## Four and a half LIM domains protein 1 (Fhl4) in Rattus norvegicus

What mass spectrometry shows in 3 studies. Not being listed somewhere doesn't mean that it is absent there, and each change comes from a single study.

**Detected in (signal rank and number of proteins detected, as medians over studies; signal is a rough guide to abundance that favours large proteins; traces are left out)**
* testis | no. 1400 of 4400 (2 studies, 1100 to 1800)
* spermatids | no. 2100 of 4200 (1 study)
* spermatocytes | no. 2400 of 4300 (1 study)

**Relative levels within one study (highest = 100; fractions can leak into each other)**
* testis 100

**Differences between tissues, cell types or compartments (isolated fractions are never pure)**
* testis vs kidney — Rattus norvegicus — quantified only in testis (n=4)